Tb927.11.8090 protein phosphatase 1, putative in Trypanosoma brucei

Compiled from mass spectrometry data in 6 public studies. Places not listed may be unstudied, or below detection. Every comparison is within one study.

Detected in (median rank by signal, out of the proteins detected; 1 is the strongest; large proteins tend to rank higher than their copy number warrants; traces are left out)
  bloodstream form  rank 720 of 3900 (1 study)
  cultured cells  rank 1200 of 3700 (4 studies, 940 to 1300)

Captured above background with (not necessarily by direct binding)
  Y14-TurboID pull-down vs parental control, in streptavidin pull-downs from soluble fraction of Trypanosoma brucei procyclic cells: quantified only in Y14 (n=2)